Drosophila adult head nuclear proteins captured by the chr3L meta-loop anchor L34_A39 versus a control locus

Meta-loops are megabase-range chromosomal loops in fly neurons that join specific neuronal genes to distant non-coding elements. A DNA fragment from the meta-loop anchor L34_A39 on chromosome 3L was concatemerized, biotinylated and bound to streptavidin beads. It was then assembled into chromatin with preblastoderm embryo extract and incubated with soluble nuclear extract from adult heads. Bound proteins were compared with those captured on a control fragment bound by the Phaser protein.

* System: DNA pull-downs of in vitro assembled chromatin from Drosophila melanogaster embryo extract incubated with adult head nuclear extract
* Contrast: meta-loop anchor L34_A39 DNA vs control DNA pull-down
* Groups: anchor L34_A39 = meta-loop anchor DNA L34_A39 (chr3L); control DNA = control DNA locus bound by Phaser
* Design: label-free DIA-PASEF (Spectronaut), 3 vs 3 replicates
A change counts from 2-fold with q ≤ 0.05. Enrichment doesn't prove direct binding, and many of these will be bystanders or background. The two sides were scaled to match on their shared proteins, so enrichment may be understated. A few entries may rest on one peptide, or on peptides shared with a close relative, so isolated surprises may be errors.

Of 4233 proteins compared, 133 were enriched.

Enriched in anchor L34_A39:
* CTCF, CTCF  75x, 3/3 agree
* pre-mod(mdg4)-I, Pre-mod(Mdg4)-I, isoform A  59x, 3/3 agree
* pita, Zinc finger protein pita  32x, 3/3 agree
* prod, Regulatory protein zeste  30x, 3/3 agree
* Dmel\CG15107, Regulatory protein zeste  12x, 3/3 agree
* pre-mod(mdg4)-G, Pre-mod(Mdg4)-G, isoform A  11x, 3/3 agree
* ftz-f1, Nuclear hormone receptor FTZ-F1  7.3x, 3/3 agree
* ERR, Estrogen-related receptor  7.3x, 3/3 agree
* ttk, Protein tramtrack, beta isoform  5.3x, 3/3 agree
* Dmel\CG12299, LD46233p  3.8x, 3/3 agree
* Ibf1, Insulator binding factor 1, isoform A  3.6x, 3/3 agree
* stwl, LD17962p  3.4x, 3/3 agree
* Trl, Transcription activator GAGA  3.2x, 3/3 agree
* pre-mod(mdg4)-W, Pre-mod(Mdg4)-W, isoform A  3.1x, 3/3 agree
* Ibf2, Insulator binding factor 2  3.1x, 3/3 agree
* nopo, No poles, isoform B  2.9x, 3/3 agree
* Dmel\CG14712, LD43047p  2.9x, 3/3 agree
* hang, Zinc finger protein hangover  2.9x, 3/3 agree
* Dmel\CG10555, Uncharacterized protein, isoform A  2.8x, 3/3 agree
* Lint-1, L(3)mbt interacting protein 1, isoform A  2.8x, 3/3 agree
* Mpp6, GEO07784p1  2.8x, 3/3 agree
* CG5086, Uncharacterized protein, isoform G  2.7x, 3/3 agree
* Dmel\CG1888, RE61424p  2.7x, 3/3 agree
* Hnf4, Transcription factor HNF-4 homolog  2.7x, 3/3 agree
* ncm, Pre-mRNA-splicing factor CWC22 homolog  2.7x, 3/3 agree
* His1, Histone H1  2.6x, 3/3 agree
* NFAT, NFAT nuclear factor, isoform B  2.5x, 3/3 agree
* Sgf29, SAGA-associated factor 29kDa  2.4x, 3/3 agree
* Dmel\CG13928, GH11843p  2.4x, 3/3 agree
* mip120, Protein lin-54 homolog  2.4x, 3/3 agree
* mars, Guanylate kinase-associated protein mars  2.4x, 3/3 agree
* Ykt6, LD34211p  2.4x, 3/3 agree
* Dmel\CG11970, BcDNA.LD23876  2.4x, 3/3 agree
* ph-d, Polyhomeotic distal, isoform A  2.4x, 3/3 agree
* Mlp84B, Muscle LIM protein Mlp84B  2.4x, 3/3 agree
* mu2, PAX-interacting protein 1  2.3x, 3/3 agree
* Trf2, TATA box-binding protein-like 1  2.3x, 3/3 agree
* Dmel\CG18004, AT13868p  2.3x, 3/3 agree
* ZC3H3, Zinc finger CCCH domain-containing protein 3  2.3x, 3/3 agree
* Mnt, Mnt, isoform F  2.3x, 3/3 agree
* CC9, LD19131p  2.3x, 3/3 agree
* Dmel\CG16903, LD24704p  2.3x, 3/3 agree
* zetaCOP, Coatomer subunit zeta  2.3x, 3/3 agree
* Dmel\CG3040, GM01152p  2.3x, 3/3 agree
* GATAd, FI19405p1  2.3x, 3/3 agree
* loco, Regulator of G-protein signaling loco  2.3x, 3/3 agree
* Su(var)3-7, Protein suppressor of variegation 3-7  2.2x, 3/3 agree
* CycD, Cyclin D, isoform D  2.2x, 2/2 agree
* lola, Longitudinals lacking protein, isoform G  2.2x, 3/3 agree
* mip40, LD06557p  2.2x, 3/3 agree
* CG4951, Uncharacterized protein CG4951  2.2x, 3/3 agree
* dyw, Circadian clock-controlled protein daywake  2.2x, 3/3 agree
* b  2.2x, 3/3 agree
* Dmel\CG16812, LD36945p  2.2x, 3/3 agree
* Dmel\CG15439, LD43150p  2.2x, 3/3 agree
* Dmel\CG13896, Uncharacterized protein, isoform E  2.2x, 3/3 agree
* Nup153, Nuclear pore complex protein Nup153  2.2x, 3/3 agree
* His2Av, Histone H2A.v  2.2x, 3/3 agree
* CT16527, GH04232p  2.2x, 3/3 agree
* Dmel\CG8617, LD30408p  2.2x, 3/3 agree
* Dmel\CG10139, GH05836p  2.2x, 3/3 agree
* srl, FI18188p1  2.2x, 3/3 agree
* Svil, Supervillin, isoform E  2.2x, 3/3 agree
* dLEM3, LD14822p  2.2x, 3/3 agree
* gw, Protein Gawky  2.2x, 3/3 agree
* HmgD, High mobility group protein D  2.2x, 3/3 agree
* Ns1, Guanine nucleotide-binding protein-like 3 homolog  2.1x, 2/2 agree
* DCP1, Decapping protein 1, isoform A  2.1x, 3/3 agree
* Dmel\CG17698, calcium/calmodulin-dependent protein kinase  2.1x, 3/3 agree
* Sph242, Phenoloxidase-activating factor 2  2.1x, 3/3 agree
* Dmel\CG10237, LD41874p  2.1x, 3/3 agree
* Dp, Transcription factor Dp  2.1x, 3/3 agree
* NEST:bs36c04, polynucleotide adenylyltransferase  2.1x, 3/3 agree
* SuUR, Protein suppressor of underreplication  2.1x, 3/3 agree
* elav, Protein elav  2.1x, 3/3 agree
* pps, Protein partner of snf, isoform B  2.1x, 3/3 agree
* Mlf, Myelodysplasia/myeloid leukemia factor, isoform G  2.1x, 3/3 agree
* Sap130, Sin3A-associated protein 130, isoform B  2.1x, 3/3 agree
* SrpRalpha, Signal recognition particle receptor subunit alpha homolog  2.1x, 3/3 agree
* pira, FI06413p  2.1x, 3/3 agree
* Dmel\CG3679, Uncharacterized protein, isoform A  2.1x, 3/3 agree
* rump, FI21236p1  2.1x, 3/3 agree
* Nost, IP20241p  2.1x, 3/3 agree
* cyst, Cysts, isoform A  2.1x, 3/3 agree
* His3.3A/His3.3B, Histone H3.3A  2.1x, 3/3 agree
* Tssk, AT25266p  2.1x, 3/3 agree
* bbx, Bobby sox  2.1x, 3/3 agree
* l(3)neo38, Lethal (3) neo38, isoform F  2.1x, 3/3 agree
* qkr58E-2, Quaking related 58E-2, isoform A  2.1x, 3/3 agree
* Swt1, FI16522p1  2.1x, 3/3 agree
* wdn, Serendipity locus protein H-1  2.1x, 3/3 agree
* hlk, Lethal (2) 01289, isoform G  2.1x, 3/3 agree
* anon-WO0140519.239, Uncharacterized protein, isoform B  2.1x, 3/3 agree
* dec, Defective chorion protein, FC125 isoform  2.1x, 3/3 agree
* Zyx, Zyx102 protein  2.1x, 3/3 agree
* Srp68, Signal recognition particle subunit SRP68  2.1x, 3/3 agree
* Srp54, LD29830p  2.1x, 3/3 agree
* heph, Hephaestus, isoform G  2.1x, 3/3 agree
* gwl, Serine/threonine-protein kinase greatwall  2.1x, 3/3 agree
* gnu, CG5272 protein  2x, 3/3 agree
* Brd7-9, Bromodomain containing 7/9  2x, 3/3 agree
* E2f2, Transcription factor E2F2  2x, 3/3 agree
* Gyf, GIGYF family protein Gyf  2x, 3/3 agree
* sov, Small ovary, isoform A  2x, 3/3 agree
* Hcf, Host cell factor  2x, 3/3 agree
* Hmg-2, High mobility group protein 2  2x, 3/3 agree
* Cfp1, CXXC-type zinc finger protein 1  2x, 3/3 agree
* sced, LD23309p  2x, 3/3 agree
* ps, RNA-binding protein Pasilla  2x, 3/3 agree
* slpr, Mitogen-activated protein kinase kinase kinase  2x, 3/3 agree
* Dmel\CG10809, Ankyrin repeat domain-containing protein 54  2x, 3/3 agree
* conu, Rho GTPase-activating protein conundrum  2x, 3/3 agree
* Dmel\CG8778, SD19268p  2x, 3/3 agree
* cic, Capicua, isoform D  2x, 3/3 agree
* apt, Regulatory protein zeste  2x, 3/3 agree
* BG:DS01759.2, Uncharacterized protein, isoform A  2x, 3/3 agree
* klar, Klarsicht, isoform D  2x, 3/3 agree
* Rbp9, RNA-binding protein 9, isoform J  2x, 3/3 agree
* Fbp1, Fat-body protein 1  2x, 3/3 agree
* fon, Fondue, isoform B  2x, 3/3 agree

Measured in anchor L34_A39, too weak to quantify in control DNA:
* pre-mod(mdg4)-J, Pre-mod(Mdg4)-J, isoform A  3/3 replicates
* Rbf2, RE32990p  3/3 replicates
* Spt20, SAGA complex subunit Spt20  3/3 replicates
* pre-mod(mdg4)-B, Pre-mod(Mdg4)-B, isoform A  3/3 replicates
* pre-mod(mdg4)-Y, Pre-mod(Mdg4)-Y, isoform A  3/3 replicates
* CG8611, Probable ATP-dependent RNA helicase CG8611  3/3 replicates
* Atxn7, Ataxin-7  3/3 replicates
* Dmel\CG8312, Uncharacterized protein, isoform C  3/3 replicates
* plx, Pollux, isoform F  3/3 replicates
* jigr1, Jing interacting gene regulatory 1, isoform A  3/3 replicates
* CrebA, Cyclic AMP response element-binding protein A  3/3 replicates
* Dmel\CG12236, FI01104p  3/3 replicates
* Corp, Companion of reaper protein  3/3 replicates

The anchor captures CTCF and several isoforms of Mod(mdg4), together with Pita, Ibf1, Ibf2 and GAGA factor (Trl), which are known insulator and boundary proteins, as well as the repressor Tramtrack. Binding took place in vitro on chromatin assembled from embryo extract, so some captured proteins may come from the embryo rather than the head extract.